Title: ENSRNOG00000067128 (Peptidyl-prolyl cis-trans isomerase) in Rattus norvegicus

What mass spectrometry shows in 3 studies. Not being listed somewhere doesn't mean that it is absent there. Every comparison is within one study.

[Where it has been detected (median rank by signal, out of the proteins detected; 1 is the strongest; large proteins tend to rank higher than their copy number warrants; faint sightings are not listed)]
- R28 cells — rank 1700 of 4200 (1 study)
- hippocampus — rank 2600 of 4000 (1 study)

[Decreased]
- angiotumoroid (tumor cells plus microvascular fragments) vs microvascular fragment spheroid [angiotumoroids of primary rat breast tumor cells co-cultured with adipose-derived microvascular fragments in low-attachment culture vs spheroids of rat adipose-derived microvascular fragments grown in low-attachment culture]: 2.2-fold (n=4)